## Protein content of the aortic arch from a male Ldlr-deficient mouse on a high-fat diet given a control antisense oligonucleotide [1-241 of 1691]

The aortic arch was taken from a male mouse lacking the LDL receptor, a standard atherosclerosis model, after it had been fed a high-fat diet for 15 weeks. During that time the mouse received a control antisense oligonucleotide as the comparison for an oligonucleotide that silences sortilin, a sorting receptor linked to atherosclerosis and vascular calcification. The whole arch was homogenized and digested for protein identification.

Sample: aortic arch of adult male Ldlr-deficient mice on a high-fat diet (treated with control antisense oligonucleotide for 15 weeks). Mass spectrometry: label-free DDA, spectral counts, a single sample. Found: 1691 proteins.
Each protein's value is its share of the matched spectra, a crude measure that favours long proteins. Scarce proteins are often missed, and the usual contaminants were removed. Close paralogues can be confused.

gene name	protein name	share (%)
Myh11	Myosin-11	2.3
Vim	Vimentin	1.8
Acta2	Actin, aortic smooth muscle	1.7
Flna	Filamin-A	1.6
Ahnak	AHNAK nucleoprotein	1.3
Vcl	Vinculin	0.92
Tln1	Talin-1	0.91
Tagln	Transgelin	0.7
Actb	Actin, cytoplasmic 1	0.62
Col6a3	Collagen alpha-3(VI) chain	0.59
Myh9	Myosin-9	0.55
Tagln2	Transgelin-2	0.54
Fn1	Fibronectin	0.52
Actn1	Alpha-actinin-1	0.51
Plec	Plectin	0.51
Tubb4b	Tubulin beta-4B chain	0.42
Gapdh	Glyceraldehyde-3-phosphate dehydrogenase	0.42
Dync1h1	Cytoplasmic dynein 1 heavy chain 1	0.4
Apob	Apolipoprotein B-100	0.39
Msn	Moesin	0.39
Iqgap1	Ras GTPase-activating-like protein IQGAP1	0.39
Sptbn1	Spectrin beta chain, non-erythrocytic 1	0.38
Atp5f1b	ATP synthase F(1) complex catalytic subunit beta, mitochondrial	0.36
Hspg2	Basement membrane-specific heparan sulfate proteoglycan core protein	0.36
Dmd	Dystrophin	0.36
Hspa5	Endoplasmic reticulum chaperone BiP	0.34
Sptan1	Spectrin alpha chain, non-erythrocytic 1	0.34
Hspa8	Heat shock cognate 71 kDa protein	0.33
Myl9	Myosin regulatory light polypeptide 9	0.33
Tns1	Tensin-1	0.32
Myh10	Myosin-10	0.32
Cnn1	Calponin-1	0.32
Cltc	Clathrin heavy chain 1	0.3
Tpm1	Tropomyosin alpha-1 chain	0.3
Tuba1b	Tubulin alpha-1B chain	0.3
Hsp90b1	Endoplasmin	0.29
Eno1	Alpha-enolase	0.29
Lmna	Prelamin-A/C	0.29
Hsp90ab1	Heat shock protein HSP 90-beta	0.29
Ehd2	EH domain-containing protein 2	0.27
Hbb-bs	Beta-globin	0.26
Cald1	Caldesmon 1	0.26
Anxa6	Annexin A6	0.26
Alb	Albumin	0.26
Pdia3	Protein disulfide-isomerase A3	0.25
Utrn	Utrophin	0.24
Lpp	Lipoma-preferred partner homolog	0.24
C3	Complement C3	0.24
Cavin1	Caveolae-associated protein 1	0.23
Map1b	Microtubule-associated protein 1B	0.23
Tf	Serotransferrin	0.23
Pkm	Pyruvate kinase PKM	0.23
Hba-a1	Alpha globin 1	0.23
Actn4	Alpha-actinin-4	0.23
Pzp	Pregnancy zone protein	0.23
Flnb	Filamin-B	0.23
Mug1	Murinoglobulin-1	0.23
Col14a1	Collagen alpha-1(XIV) chain	0.23
Ywhaz	14-3-3 protein zeta/delta	0.23
Lrp1	Prolow-density lipoprotein receptor-related protein 1	0.22
Calr	Calreticulin	0.22
Atp5f1a	ATP synthase F(1) complex subunit alpha, mitochondrial	0.22
P4hb	Protein disulfide-isomerase	0.22
Flnc	Filamin-C	0.22
Lcp1	Plastin-2	0.22
Rrbp1	Ribosome-binding protein 1	0.22
Ptgis	Prostacyclin synthase	0.21
Anpep	Aminopeptidase N	0.21
Dstn	Destrin	0.21
Fbln5	Fibulin-5	0.21
Tpm2	Tropomyosin beta chain	0.21
Anxa5	Annexin A5	0.21
Mylk	Myosin light chain kinase, smooth muscle	0.21
Myof	Myoferlin	0.21
Eef1a1	Elongation factor 1-alpha 1	0.21
Eef2	Elongation factor 2	0.2
Vcp	Transitional endoplasmic reticulum ATPase	0.2
Ckb	Creatine kinase B-type	0.2
Gsn	Gelsolin	0.2
Smtn	Smoothelin	0.2
Cspg4	Chondroitin sulfate proteoglycan 4	0.2
Anxa1	Annexin A1	0.19
Myl6	Myosin light polypeptide 6	0.19
Hadha	Trifunctional enzyme subunit alpha, mitochondrial	0.19
Pls3	Plastin-3	0.19
Anxa2	Annexin A2	0.18
Aco2	Aconitate hydratase, mitochondrial	0.18
Tnxb	Tenascin XB	0.18
Dpysl2	Dihydropyrimidinase-related protein 2	0.17
Hspd1	60 kDa heat shock protein, mitochondrial	0.17
Fgb	Fibrinogen beta chain	0.17
Aldh2	Aldehyde dehydrogenase, mitochondrial	0.17
Pfn1	Profilin-1	0.16
Dpysl3	Dihydropyrimidinase-related protein 3	0.16
Uba1	Ubiquitin-like modifier-activating enzyme 1	0.16
Wdr1	WD repeat-containing protein 1	0.16
Apoe	Apolipoprotein E	0.16
Ace	Angiotensin-converting enzyme	0.16
Postn	Periostin	0.16
Map4	Microtubule-associated protein 4	0.16
Cap1	Adenylyl cyclase-associated protein 1	0.16
Apoa1	Apolipoprotein A-I	0.16
Pdia4	Protein disulfide-isomerase A4	0.16
Fasn	Fatty acid synthase	0.16
Capn2	Calpain-2 catalytic subunit	0.16
Col6a1	Collagen alpha-1(VI) chain	0.16
Myo1c	Unconventional myosin-Ic	0.15
Tkt	Transketolase	0.15
Gstm1	Glutathione S-transferase Mu 1	0.15
Hspa4	Heat shock 70 kDa protein 4	0.15
Hdlbp	Vigilin	0.15
Zyx	Zyxin	0.15
Ppia	Peptidyl-prolyl cis-trans isomerase A	0.15
Aldoa	Fructose-bisphosphate aldolase A	0.15
Pgm5	Phosphoglucomutase-like protein 5	0.15
Atp2a2	Sarcoplasmic/endoplasmic reticulum calcium ATPase 2	0.15
Gdi2	Rab GDP dissociation inhibitor beta	0.15
Prelp	Prolargin	0.14
Col18a1	Collagen alpha-1(XVIII) chain	0.14
Col12a1	Collagen alpha-1(XII) chain	0.14
Slmap	Sarcolemmal membrane-associated protein	0.14
Ctsd	Cathepsin D	0.14
Ppp1r12a	Protein phosphatase 1 regulatory subunit 12A	0.14
Fermt2	Fermitin family homolog 2	0.14
Ilk	Scaffold protein ILK	0.14
Atp1a1	Sodium/potassium-transporting ATPase subunit alpha-1	0.14
Ogdh	2-oxoglutarate dehydrogenase complex component E1	0.14
Bgn	Biglycan	0.14
Ckap4	Cytoskeleton-associated protein 4	0.14
Tpi1	Triosephosphate isomerase	0.14
Ywhae	14-3-3 protein epsilon	0.14
Col6a2	Collagen alpha-2(VI) chain	0.14
Esyt1	Extended synaptotagmin-1	0.14
Svil	Supervillin	0.14
Col15a1	Collagen alpha-1(XV) chain	0.14
Aebp1	Adipocyte enhancer-binding protein 1	0.14
Lgals1	Galectin-1	0.14
Uggt1	UDP-glucose:glycoprotein glucosyltransferase 1	0.13
Hspa1a	Heat shock 70 kDa protein 1A	0.13
Hspa9	Stress-70 protein, mitochondrial	0.13
Fgg	Fibrinogen gamma chain	0.13
Plin4	Perilipin-4	0.13
Fga	Fibrinogen alpha chain	0.13
Synpo2	Synaptopodin-2	0.13
Itgb1	Integrin beta-1	0.13
Gstm2	Glutathione S-transferase Mu 2	0.13
Calm1	Calmodulin-1	0.13
Lmnb1	Lamin-B1	0.13
Atp6v1a	V-type proton ATPase catalytic subunit A	0.13
Cndp2	Cytosolic non-specific dipeptidase	0.13
Cyb5r3	NADH-cytochrome b5 reductase 3	0.13
Gpi	Glucose-6-phosphate isomerase	0.13
Clic4	Chloride intracellular channel protein 4	0.13
Canx	Calnexin	0.13
Hnrnpk	Heterogeneous nuclear ribonucleoprotein K	0.13
Pgk1	Phosphoglycerate kinase 1	0.13
Cct2	T-complex protein 1 subunit beta	0.13
Hsp90aa1	Heat shock protein HSP 90-alpha	0.12
Map1a	Microtubule-associated protein 1A	0.12
Dcn	Decorin	0.12
Eprs1	Bifunctional glutamate/proline--tRNA ligase	0.12
Prdx1	Peroxiredoxin-1	0.12
Glud1	Glutamate dehydrogenase 1, mitochondrial	0.12
Acaa2	3-ketoacyl-CoA thiolase, mitochondrial	0.12
Niban1	Protein Niban 1	0.12
Aoc3	Amine oxidase [copper-containing] 3	0.12
Serpina1d	Alpha-1-antitrypsin 1-4	0.12
Idh1	Isocitrate dehydrogenase [NADP] cytoplasmic	0.11
Atp6v1b2	V-type proton ATPase subunit B, brain isoform	0.11
Pdlim1	PDZ and LIM domain protein 1	0.11
Serpinh1	Serpin H1	0.11
Oxct1	Succinyl-CoA:3-ketoacid coenzyme A transferase 1, mitochondrial	0.11
Ahnak2	AHNAK nucleoprotein 2	0.11
Rpn1	Dolichyl-diphosphooligosaccharide--protein glycosyltransferase subunit 1	0.11
Sod3	Extracellular superoxide dismutase [Cu-Zn]	0.11
Vcam1	Vascular cell adhesion protein 1	0.11
Niban2	Protein Niban 2	0.11
Tubb5	Tubulin beta-5 chain	0.11
Acadvl	Very long-chain specific acyl-CoA dehydrogenase, mitochondrial	0.11
Serpina3k	Serine protease inhibitor A3K	0.1
Mfge8	Lactadherin	0.1
Lmcd1	LIM and cysteine-rich domains protein 1	0.1
H2bc4	Histone H2B type 1-C/E/G	0.1
Rtn4	Reticulon-4	0.1
Kif5b	Kinesin-1 heavy chain	0.1
Apoa4	Apolipoprotein A-IV	0.1
Vwa5a	von Willebrand factor A domain-containing protein 5A	0.1
Csrp2	Cysteine and glycine-rich protein 2	0.1
Fabp5	Fatty acid-binding protein 5	0.1
Itgav	Integrin alpha-V	0.1
Serpinb6	Serpin B6	0.1
Macf1	Microtubule-actin cross-linking factor 1, isoforms 1/2/3/4	0.1
Calu	Calumenin	0.1
Ctsb	Cathepsin B	0.1
Pdcd6ip	Programmed cell death 6-interacting protein	0.1
Hyou1	Hypoxia up-regulated protein 1	0.1
Des	Desmin	0.1
Immt	MICOS complex subunit Mic60	0.1
Anxa3	Annexin A3	0.1
Anxa4	Annexin A4	0.1
Arhgdia	Rho GDP-dissociation inhibitor 1	0.095
Hadhb	Trifunctional enzyme subunit beta, mitochondrial	0.095
Gstp1	Glutathione S-transferase P 1	0.095
Ppp2r1a	Serine/threonine-protein phosphatase 2A 65 kDa regulatory subunit A alpha isoform	0.095
Cp	Ceruloplasmin	0.095
Usp5	Ubiquitin carboxyl-terminal hydrolase 5	0.095
Copg1	Coatomer subunit gamma-1	0.095
Akap12	A-kinase anchor protein 12	0.095
Vdac1	Non-selective voltage-gated ion channel VDAC1	0.095
Mdh2	Malate dehydrogenase, mitochondrial	0.095
Lamb2	Laminin subunit beta-2	0.095
Pgam1	Phosphoglycerate mutase 1	0.095
Cnn3	Calponin-3	0.095
Hnrnpa2b1	Heterogeneous nuclear ribonucleoproteins A2/B1	0.091
Csrp1	Cysteine and glycine-rich protein 1	0.091
Hspb1	Heat shock protein beta-1	0.091
Uqcrc1	Cytochrome b-c1 complex subunit 1, mitochondrial	0.091
C4b	Complement C4-B	0.091
Nme2	Nucleoside diphosphate kinase B	0.091
Lum	Lumican	0.091
Fblim1	Filamin-binding LIM protein 1	0.091
Itga8	Integrin alpha-8	0.091
Fmo2	Dimethylaniline monooxygenase [N-oxide-forming] 2	0.091
Pdlim7	PDZ and LIM domain protein 7	0.091
Tmem43	Transmembrane protein 43	0.091
Eea1	Early endosome antigen 1	0.087
Vat1	Synaptic vesicle membrane protein VAT-1 homolog	0.087
Nedd4	E3 ubiquitin-protein ligase NEDD4	0.087
Psmc2	26S proteasome regulatory subunit 7	0.087
Psmc3	26S proteasome regulatory subunit 6A	0.087
Capns1	Calpain small subunit 1	0.087
Pygm	Glycogen phosphorylase, muscle form	0.087
Rsu1	Ras suppressor protein 1	0.087
Cct5	T-complex protein 1 subunit epsilon	0.087
Idh2	Isocitrate dehydrogenase [NADP], mitochondrial	0.082
Serpine2	Glia-derived nexin	0.082
Actr3	Actin-related protein 3	0.082
Rab7a	Ras-related protein Rab-7a	0.082
Mvp	Major vault protein	0.082
Ganab	Neutral alpha-glucosidase AB	0.082
Cs	Citrate synthase, mitochondrial	0.082

Smooth muscle contractile and cytoskeletal proteins lead the list, including smooth muscle myosin (Myh11), aortic actin (Acta2), transgelin and calponin-1, as expected for the medial layer of a large artery. Apolipoprotein B-100 ranks high, which fits lipoprotein retention in the vessel wall of a hyperlipidemic mouse. Hemoglobin, albumin, transferrin and complement C3 most likely come from blood and plasma left in the vessel. The values are each protein's share of the sample's spectral counts, not absolute amounts.